## Drosophila melanogaster EMC6 – ER membrane protein complex subunit 6

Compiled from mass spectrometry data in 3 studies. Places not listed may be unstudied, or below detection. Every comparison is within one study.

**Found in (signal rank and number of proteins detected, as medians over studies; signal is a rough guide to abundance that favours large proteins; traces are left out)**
* testis [no. 3800 of 5700 (1 study)]

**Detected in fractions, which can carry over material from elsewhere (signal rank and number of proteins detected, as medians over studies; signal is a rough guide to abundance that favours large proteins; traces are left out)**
* embryo, nucleus [no. 600 of 3600 (1 study)]

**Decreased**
* Lsp2 knockdown vs control — Drosophila melanogaster prepupae — 1.7-fold (n=6)